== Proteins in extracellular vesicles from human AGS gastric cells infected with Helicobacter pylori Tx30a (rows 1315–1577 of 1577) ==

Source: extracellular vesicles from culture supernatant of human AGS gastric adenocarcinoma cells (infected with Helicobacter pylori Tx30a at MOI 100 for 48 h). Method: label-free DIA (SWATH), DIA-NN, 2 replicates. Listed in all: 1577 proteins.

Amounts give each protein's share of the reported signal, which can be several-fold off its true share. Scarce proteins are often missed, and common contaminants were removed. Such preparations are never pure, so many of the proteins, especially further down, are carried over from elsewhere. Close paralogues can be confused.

1315. NUMA1  25 ppm, usual location: nucleus and nucleoplasm
1316. KIAA2013  25 ppm, usual location: membrane
1317. GSTM3  25 ppm, usual location: cytoplasm
1318. DDB2  25 ppm, usual location: nucleus and chromosome
1319. MYG1  25 ppm, usual location: nucleus and nucleoplasm
1320. MGAT4B  25 ppm, usual location: Golgi
1321. POLR2C  25 ppm, usual location: nucleus
1322. PAK1  24 ppm, usual location: cytoplasm and cell junction
1323. SF3A3  24 ppm, usual location: nucleus
1324. NUP155  24 ppm, usual location: nucleus and nuclear pore complex
1325. MED23  24 ppm, usual location: nucleus
1326. TENM3  24 ppm, usual location: cell membrane and cell projection
1327. SDHA  24 ppm, usual location: mitochondrion
1328. MCM6  24 ppm, usual location: nucleus and chromosome
1329. PDIA4  24 ppm, usual location: endoplasmic reticulum and melanosome
1330. NACA  24 ppm, usual location: cytoplasm and nucleus
1331. HK2  24 ppm, usual location: mitochondrion and cytoplasm
1332. RPL9  24 ppm, usual location: cytoplasm
1333. POLR2E  24 ppm, usual location: nucleus and nucleolus
1334. RALY  24 ppm, usual location: nucleus
1335. SIGIRR  24 ppm, usual location: membrane
1336. ROCK2  24 ppm, usual location: cytoplasm and cell membrane
1337. MAPK3  24 ppm, usual location: cytoplasm and nucleus
1338. TSPAN15  24 ppm, usual location: cell membrane and late endosome membrane
1339. MYH10  23 ppm, seen in 1 of 2, usual location: cell projection and lamellipodium
1340. USP15  23 ppm, usual location: cytoplasm and nucleus
1341. PMPCA  23 ppm, usual location: mitochondrion
1342. LASP1  23 ppm, usual location: cytoplasm and cell cortex
1343. GNPDA1  23 ppm, usual location: cytoplasm
1344. COPS4  23 ppm, usual location: cytoplasm and nucleus
1345. SNRPA1  23 ppm, usual location: nucleus
1346. LSM12  23 ppm, usual location: cytoplasm
1347. GMPPA  23 ppm, usual location: cytoplasm
1348. ELP1  23 ppm, usual location: cytoplasm and nucleus
1349. ERBIN  23 ppm, usual location: cell junction and hemidesmosome
1350. DNAJC13  23 ppm, usual location: early endosome and early endosome membrane
1351. STXBP1  23 ppm, usual location: cytoplasm and cytosol
1352. PSPC1  23 ppm, usual location: nucleus and nucleolus
1353. PTPRE  23 ppm, usual location: cell membrane and cytoplasm
1354. ADRM1  23 ppm, usual location: cytoplasm and nucleus
1355. UMPS  23 ppm
1356. LAMP2  23 ppm, usual location: lysosome and endosome membrane
1357. CHD4  23 ppm, usual location: nucleus and cytoplasm
1358. SAR1A  23 ppm, usual location: endoplasmic reticulum and Golgi
1359. FBXL18  23 ppm
1360. HNRNPH2  23 ppm, usual location: nucleus and nucleoplasm
1361. ZZEF1  23 ppm, seen in 1 of 2
1362. EIF5  23 ppm, usual location: cytoplasm
1363. NRP1  22 ppm, usual location: secreted and mitochondrion
1364. CUL5  22 ppm, usual location: nucleus
1365. EXOSC5  22 ppm, usual location: nucleus and nucleolus
1366. CCAR1  22 ppm, usual location: cytoplasm and perinuclear region
1367. BLVRA  22 ppm, usual location: cytoplasm and cytosol
1368. SMC3  22 ppm, usual location: nucleus and chromosome
1369. HDAC2  22 ppm, usual location: nucleus and cytoplasm
1370. EPS8L1  22 ppm, usual location: cytoplasm
1371. HMGN1  22 ppm, usual location: nucleus and cytoplasm
1372. ESRP1  22 ppm, usual location: nucleus
1373. PTK2  22 ppm, usual location: cell junction and focal adhesion
1374. RNMT  22 ppm, usual location: nucleus
1375. ARL3  22 ppm, usual location: Golgi and cytoplasm
1376. BCCIP  22 ppm, usual location: nucleus and cytoplasm
1377. PRSS12  22 ppm, usual location: secreted
1378. ERP44  22 ppm, usual location: endoplasmic reticulum
1379. ERBB2  21 ppm, seen in 1 of 2, usual location: cell membrane and cell projection
1380. S100P  21 ppm, usual location: nucleus and cytoplasm
1381. IFI35  21 ppm, usual location: cytoplasm and nucleus
1382. CMPK1  21 ppm, usual location: nucleus and cytoplasm
1383. RAB18  21 ppm, usual location: endoplasmic reticulum and Golgi
1384. PPCS  21 ppm, seen in 1 of 2
1385. SMPDL3B  21 ppm, usual location: secreted and cell membrane
1386. RPL37A  21 ppm, usual location: cytoplasm
1387. TPP2  21 ppm, usual location: cytoplasm and nucleus
1388. NELFB  21 ppm, usual location: nucleus
1389. SRPK1  21 ppm, usual location: cytoplasm and nucleus
1390. PPP2R5D  21 ppm, usual location: cytoplasm and nucleus
1391. ALDOC  21 ppm
1392. UAP1  20 ppm, usual location: cytoplasm and cytosol
1393. LNPEP  20 ppm, usual location: cell membrane and secreted
1394. KLC2  20 ppm, usual location: cytoplasm and cytoskeleton
1395. GALNT7  20 ppm, usual location: Golgi
1396. NOP10  20 ppm, usual location: nucleus and nucleolus
1397. PPL  20 ppm, usual location: cell junction and desmosome
1398. ATP11A  20 ppm, usual location: cell membrane and early endosome
1399. PM20D2  20 ppm
1400. RAB5A  20 ppm, usual location: cell membrane and early endosome membrane
1401. OSBP  20 ppm, usual location: cytoplasm and cytosol
1402. ATRN  20 ppm, usual location: cell membrane and secreted
1403. FH  20 ppm, usual location: mitochondrion and cytoplasm
1404. NIPSNAP2  20 ppm, usual location: mitochondrion
1405. ARHGAP1  20 ppm, seen in 1 of 2, usual location: cytoplasm
1406. RPP30  20 ppm, usual location: nucleus and nucleolus
1407. ARHGDIA  20 ppm, usual location: cytoplasm
1408. SMAD1/SMAD5  20 ppm, usual location: cytoplasm and nucleus
1409. ITGB6  19 ppm, usual location: cell membrane and cell junction
1410. WDR33  19 ppm, usual location: nucleus
1411. CEACAM1  19 ppm, usual location: cell membrane and lateral cell membrane
1412. RO60  19 ppm, usual location: cytoplasm
1413. TTN  19 ppm, usual location: cytoplasm and nucleus
1414. TMC5  19 ppm, seen in 1 of 2, usual location: membrane
1415. THOP1  19 ppm, usual location: cytoplasm
1416. TXNIP  19 ppm, usual location: cytoplasm and nucleus
1417. SRP9  19 ppm, usual location: cytoplasm
1418. SEPTIN10  19 ppm, usual location: cytoplasm and cytoskeleton
1419. PTER  19 ppm, usual location: cytoplasm and cytosol
1420. MRE11  19 ppm, usual location: nucleus and chromosome
1421. EPB41L5  19 ppm, usual location: cytoplasm and cell junction
1422. GRN  18 ppm, usual location: secreted and lysosome
1423. NPEPL1  18 ppm
1424. SLK  18 ppm, usual location: cytoplasm
1425. DDX60  18 ppm, usual location: cytoplasm
1426. AGL  18 ppm, usual location: cytoplasm
1427. TRNT1  18 ppm, usual location: mitochondrion and cytoplasm
1428. SF3A1  18 ppm, seen in 1 of 2, usual location: nucleus
1429. PRPSAP2  18 ppm, seen in 1 of 2
1430. COMT  18 ppm, usual location: cytoplasm and cell membrane
1431. TRA2B  18 ppm, seen in 1 of 2, usual location: nucleus
1432. CPSF3  18 ppm, usual location: nucleus
1433. DHX16  18 ppm, usual location: nucleus and nucleoplasm
1434. PAPOLA  18 ppm, usual location: cytoplasm and nucleus
1435. ELP3  18 ppm, usual location: cytoplasm and nucleus
1436. NUP93  18 ppm, usual location: nucleus and nuclear pore complex
1437. XPO5  18 ppm, usual location: nucleus and cytoplasm
1438. HSPE1  18 ppm, usual location: mitochondrion
1439. ESYT2  18 ppm, usual location: cell membrane and endoplasmic reticulum
1440. SUCLA2  18 ppm, usual location: mitochondrion
1441. GNPNAT1  18 ppm, usual location: Golgi and endosome membrane
1442. BZW1  18 ppm, seen in 1 of 2
1443. MYO1E  17 ppm, usual location: cytoplasm and cytoskeleton
1444. DIS3  17 ppm, usual location: cytoplasm and nucleus
1445. NHERF1  17 ppm, usual location: cytoplasm and apical cell membrane
1446. CHAF1B  17 ppm, usual location: nucleus and cytoplasm
1447. FUT8  17 ppm, usual location: Golgi
1448. PPP2R5C  17 ppm, usual location: nucleus and chromosome
1449. SSB  16 ppm, seen in 1 of 2, usual location: nucleus
1450. GOLM1  16 ppm, seen in 1 of 2, usual location: Golgi
1451. DNAJC7  16 ppm, usual location: cytoplasm and nucleus
1452. PLXNB1  16 ppm, usual location: cell membrane and secreted
1453. GCN1  16 ppm, seen in 1 of 2, usual location: cytoplasm
1454. DHX29  16 ppm, seen in 1 of 2, usual location: cytoplasm
1455. FAM91A1  16 ppm, usual location: Golgi and cytoplasmic vesicle
1456. PRKCSH  16 ppm, usual location: endoplasmic reticulum
1457. PPME1  16 ppm
1458. AKR1A1  16 ppm, usual location: cytoplasm and cytosol
1459. DHX8  16 ppm, usual location: nucleus
1460. ZYX  15 ppm, usual location: cytoplasm and cytoskeleton
1461. WDR26  15 ppm, usual location: cytoplasm and nucleus
1462. TBC1D10B  15 ppm, seen in 1 of 2, usual location: cytoplasm and cell membrane
1463. ATP6V1D  15 ppm, seen in 1 of 2, usual location: membrane and cytoplasmic vesicle
1464. PSMB10  15 ppm, usual location: cytoplasm and nucleus
1465. PRDX3  15 ppm, usual location: mitochondrion and cytoplasm
1466. SMU1  15 ppm, usual location: cytoplasm and nucleus
1467. GRWD1  15 ppm, usual location: nucleus and nucleolus
1468. COG4  15 ppm, seen in 1 of 2, usual location: cytoplasm and cytosol
1469. SPR  15 ppm, usual location: cytoplasm
1470. HNRNPA1/HNRNPA1L2  15 ppm, seen in 1 of 2, usual location: nucleus and cytoplasm
1471. ABCC1  14 ppm, usual location: cell membrane and basolateral cell membrane
1472. MVD  14 ppm, seen in 1 of 2, usual location: cytoplasm
1473. WDR11  14 ppm, usual location: cytoplasm and cytoskeleton
1474. SNX1  14 ppm, usual location: endosome membrane and Golgi
1475. COASY  14 ppm, usual location: cytoplasm and mitochondrion
1476. GPC4  14 ppm, seen in 1 of 2, usual location: cell membrane and secreted
1477. LANCL2  14 ppm, seen in 1 of 2, usual location: nucleus and cytoplasm
1478. COG8  14 ppm, seen in 1 of 2, usual location: Golgi
1479. PHGDH  14 ppm, seen in 1 of 2
1480. CSDE1  14 ppm, seen in 1 of 2, usual location: cytoplasm and stress granule
1481. EIF4A2  14 ppm, seen in 1 of 2
1482. AIDA  13 ppm, seen in 1 of 2
1483. TSN  13 ppm, seen in 1 of 2, usual location: cytoplasm and nucleus
1484. IPO4  13 ppm, usual location: cytoplasm and nucleus
1485. KLK14  13 ppm, usual location: secreted and extracellular space
1486. RBM12  13 ppm, seen in 1 of 2, usual location: nucleus
1487. CSTB  13 ppm, seen in 1 of 2, usual location: cytoplasm and nucleus
1488. PPP2R5E  13 ppm, usual location: cytoplasm
1489. EIF5B  13 ppm, usual location: cytoplasm
1490. HNRNPDL  13 ppm, usual location: nucleus and cytoplasm
1491. CKMT1A  13 ppm, seen in 1 of 2, usual location: mitochondrion
1492. HMGB1  13 ppm, seen in 1 of 2, usual location: nucleus and chromosome
1493. NOL6  13 ppm, usual location: nucleus and nucleolus
1494. UBE4A  12 ppm, seen in 1 of 2, usual location: cytoplasm
1495. APLP2  12 ppm, seen in 1 of 2, usual location: cell membrane and nucleus
1496. DCTN1  12 ppm, usual location: cytoplasm and cytoskeleton
1497. NSUN2  12 ppm, seen in 1 of 2, usual location: nucleus and nucleolus
1498. NLE1  12 ppm, seen in 1 of 2, usual location: nucleus and nucleolus
1499. RPA2  12 ppm, usual location: nucleus and pml body
1500. PRPSAP1  12 ppm
1501. PUS7  11 ppm, seen in 1 of 2, usual location: nucleus
1502. POLR1A  11 ppm, seen in 1 of 2, usual location: nucleus and nucleolus
1503. HNRNPA2B1  11 ppm, seen in 1 of 2, usual location: nucleus and nucleoplasm
1504. PTP4A1  11 ppm, seen in 1 of 2, usual location: cell membrane and early endosome
1505. HECTD3  11 ppm, usual location: cytoplasm and perinuclear region
1506. U2AF2  11 ppm, seen in 1 of 2, usual location: nucleus
1507. MECP2  11 ppm, seen in 1 of 2, usual location: nucleus
1508. CARMIL1  11 ppm, seen in 1 of 2, usual location: cytoplasm and cytoskeleton
1509. IPO9  11 ppm, seen in 1 of 2, usual location: cytoplasm and nucleus
1510. GLUL  11 ppm, seen in 1 of 2, usual location: cytoplasm and cytosol
1511. ISG20  11 ppm, seen in 1 of 2, usual location: nucleus and nucleolus
1512. IPO8  11 ppm, usual location: cytoplasm and nucleus
1513. PSMD4  11 ppm, seen in 1 of 2
1514. PTGR1  10 ppm, seen in 1 of 2, usual location: cytoplasm
1515. LRRC59  10 ppm, seen in 1 of 2, usual location: microsome membrane and endoplasmic reticulum
1516. PRDX4  10 ppm, seen in 1 of 2, usual location: cytoplasm and endoplasmic reticulum
1517. NAA50  10 ppm, seen in 1 of 2, usual location: cytoplasm and nucleus
1518. HDLBP  10 ppm, seen in 1 of 2, usual location: cytoplasm and nucleus
1519. GALNT1  10 ppm, seen in 1 of 2, usual location: Golgi and secreted
1520. THRAP3  9.9 ppm, seen in 1 of 2, usual location: nucleus and nucleoplasm
1521. ACAT2  9.9 ppm, seen in 1 of 2, usual location: cytoplasm and cytosol
1522. PRP4K  9.6 ppm, usual location: nucleus and chromosome
1523. MX1  9.6 ppm, seen in 1 of 2, usual location: cytoplasm and endoplasmic reticulum
1524. UNC45A  9.6 ppm, seen in 1 of 2, usual location: cytoplasm and perinuclear region
1525. GAA  9.5 ppm, usual location: lysosome
1526. SEC24C  9.2 ppm, seen in 1 of 2, usual location: cytoplasmic vesicle and copii-coated vesicle membrane
1527. YBX1  9.2 ppm, seen in 1 of 2, usual location: cytoplasm and nucleus
1528. GEMIN5  9.2 ppm, usual location: nucleus and nucleoplasm
1529. DYNC1LI1  9.1 ppm, seen in 1 of 2, usual location: cytoplasm and chromosome
1530. USP39  8.8 ppm, seen in 1 of 2, usual location: nucleus
1531. AHCYL1/AHCYL2  8.8 ppm, seen in 1 of 2, usual location: endoplasmic reticulum and cytoplasm
1532. HNRNPF  8.6 ppm, seen in 1 of 2, usual location: nucleus and nucleoplasm
1533. PRKAG1  8.6 ppm, seen in 1 of 2
1534. FBXO22  8.3 ppm, seen in 1 of 2, usual location: cytoplasm and nucleus
1535. EIF2A  8.2 ppm, seen in 1 of 2
1536. XPO4  8 ppm, seen in 1 of 2, usual location: cytoplasm and nucleus
1537. CNOT9  7.8 ppm, seen in 1 of 2, usual location: nucleus and cytoplasm
1538. AVL9  7.8 ppm, seen in 1 of 2, usual location: recycling endosome and membrane
1539. VAMP3  7.6 ppm, seen in 1 of 2, usual location: early endosome membrane and recycling endosome membrane
1540. HTT  7.6 ppm, seen in 1 of 2, usual location: cytoplasm and nucleus
1541. CGAS  7.5 ppm, seen in 1 of 2, usual location: nucleus and chromosome
1542. AP1S1  7.5 ppm, seen in 1 of 2, usual location: Golgi and cytoplasmic vesicle membrane
1543. VPS26B  7.2 ppm, seen in 1 of 2, usual location: cytoplasm and membrane
1544. EEF1B2  7.2 ppm, seen in 1 of 2
1545. PPP4R3A  7.1 ppm, seen in 1 of 2, usual location: cytoplasm and cytoskeleton
1546. PMPCB  7.1 ppm, seen in 1 of 2, usual location: mitochondrion
1547. FCGBP  6.7 ppm, seen in 1 of 2, usual location: secreted
1548. RNF213  6.7 ppm, seen in 1 of 2, usual location: cytoplasm and cytosol
1549. COPS6  6.6 ppm, seen in 1 of 2, usual location: nucleus and cytoplasm
1550. NASP  6.3 ppm, seen in 1 of 2, usual location: cytoplasm and nucleus
1551. PLIN3  6.3 ppm, seen in 1 of 2, usual location: lipid droplet and endosome membrane
1552. AGR2  6.2 ppm, seen in 1 of 2, usual location: secreted and endoplasmic reticulum
1553. GOLPH3  6.1 ppm, seen in 1 of 2, usual location: Golgi and mitochondrion
1554. BPNT1  6.1 ppm, seen in 1 of 2
1555. REEP6  6 ppm, seen in 1 of 2, usual location: endoplasmic reticulum and cytoplasmic vesicle
1556. PPP6C  6 ppm, seen in 1 of 2, usual location: mitochondrion and cytoplasm
1557. STK26  6 ppm, seen in 1 of 2, usual location: cytoplasm and Golgi
1558. HNRNPAB  5.8 ppm, seen in 1 of 2, usual location: nucleus and cytoplasm
1559. GPS1  5.7 ppm, seen in 1 of 2, usual location: cytoplasm and nucleus
1560. PFKFB2  5.5 ppm, seen in 1 of 2
1561. SEC23A  5.5 ppm, seen in 1 of 2, usual location: cytoplasmic vesicle and copii-coated vesicle membrane
1562. TUBB6  5.4 ppm, seen in 1 of 2, usual location: cytoplasm and cytoskeleton
1563. GBE1  5.3 ppm, seen in 1 of 2
1564. TPD52L2  5.2 ppm, seen in 1 of 2
1565. MLKL  5.1 ppm, seen in 1 of 2, usual location: cytoplasm and cell membrane
1566. AIP  5 ppm, seen in 1 of 2, usual location: cytoplasm
1567. TMED10  4.6 ppm, seen in 1 of 2, usual location: endoplasmic reticulum and Golgi
1568. CDK2  4.6 ppm, seen in 1 of 2, usual location: cytoplasm and cytoskeleton
1569. MON2  4.5 ppm, seen in 1 of 2, usual location: early endosome membrane
1570. IGBP1  4.1 ppm, seen in 1 of 2, usual location: cytoplasm
1571. H2AX  4 ppm, seen in 1 of 2, usual location: nucleus and chromosome
1572. IBA57  3.5 ppm, seen in 1 of 2, usual location: mitochondrion
1573. MMS19  3.2 ppm, seen in 1 of 2, usual location: nucleus and cytoplasm
1574. NADSYN1  3.1 ppm, seen in 1 of 2
1575. THOC2  2.9 ppm, seen in 1 of 2, usual location: nucleus and cytoplasm
1576. EIF3H  2.9 ppm, seen in 1 of 2, usual location: cytoplasm
1577. MAP1S  2.3 ppm, seen in 1 of 2, usual location: nucleus and cytoplasm